## Pseudomonas aeruginosa PA3353 (Pilus assembly protein PilZ)

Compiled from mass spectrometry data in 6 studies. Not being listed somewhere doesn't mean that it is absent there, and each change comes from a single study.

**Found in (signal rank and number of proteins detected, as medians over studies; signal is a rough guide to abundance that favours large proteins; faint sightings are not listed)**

cultured cells: #1300 of 3800 (5 studies, 1100 to 2200)
cultured cells (Pseudomonas aeruginosa with Pseudomonas phage WCHPA-P1): #1600 of 3400 (1 study)
cultured cells (Pseudomonas aeruginosa with Pseudomonas phage phiKZ): #2300 of 3300 (1 study)